pksG – Polyketide biosynthesis 3-hydroxy-3-methylglutaryl-ACP synthase PksG in Bacillus subtilis

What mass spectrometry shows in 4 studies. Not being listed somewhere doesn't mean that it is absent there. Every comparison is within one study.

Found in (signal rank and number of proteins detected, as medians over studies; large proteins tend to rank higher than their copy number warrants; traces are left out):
- pellicle biofilm: no. 990 of 2500 (1 study)
- spores: no. 1000 of 1800 (1 study)
- cultured cells: no. 950 of 1400 (2 studies, 820 to 1100)

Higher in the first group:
- 20 h vs 8 h of biofilm growth — pellicle biofilm of Bacillus subtilis NCIB 3610 — 2.1-fold (n=3)